**Hypoxanthine-guanine phosphoribosyltransferase (TCDM_05590) in Trypanosoma cruzi [V5DEL0]**

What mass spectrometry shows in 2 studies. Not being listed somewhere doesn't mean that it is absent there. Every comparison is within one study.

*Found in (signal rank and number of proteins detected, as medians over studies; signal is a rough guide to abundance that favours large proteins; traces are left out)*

- cultured cells — rank 430 of 3400 (2 studies, 410 to 460)
- cultured cells (Trypanosoma cruzi with Rattus norvegicus) — rank 810 of 3100 (1 study)

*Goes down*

- Trypanosoma cruzi Sylvio X10 metacyclic trypomastigotes purified from culture vs Trypanosoma cruzi Sylvio X10 epimastigotes from axenic culture; metacyclic trypomastigotes vs epimastigotes: 1.9-fold (n=4)
- Trypanosoma cruzi Sylvio X10 amastigotes purified from infected H9-C2 cardiomyocyte cultures vs Trypanosoma cruzi Sylvio X10 epimastigotes from axenic culture; amastigotes vs epimastigotes: 1.9-fold (n=4)